# Streptococcus pneumoniae Bifunctional protein PyrR (pyrR)

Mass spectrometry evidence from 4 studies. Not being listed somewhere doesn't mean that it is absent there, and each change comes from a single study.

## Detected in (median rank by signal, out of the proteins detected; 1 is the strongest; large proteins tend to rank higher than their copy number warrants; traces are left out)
cultured cells	no. 380 of 1100 (3 studies, 200 to 490)

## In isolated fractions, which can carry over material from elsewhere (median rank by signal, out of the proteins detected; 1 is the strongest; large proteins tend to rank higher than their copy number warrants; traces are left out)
cultured cells, extracellular vesicles	no. 110 of 660 (1 study)

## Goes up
Streptococcus pneumoniae strain BHN100 cultured to exponential phase | in vivo-mimicking metal medium (IVM-CDM) vs standard CDM | 1.6x (n=3)
Streptococcus pneumoniae serotype 2 strain D39 cells | SPD_0839 overexpression vs empty plasmid control | 3.5x (n=3)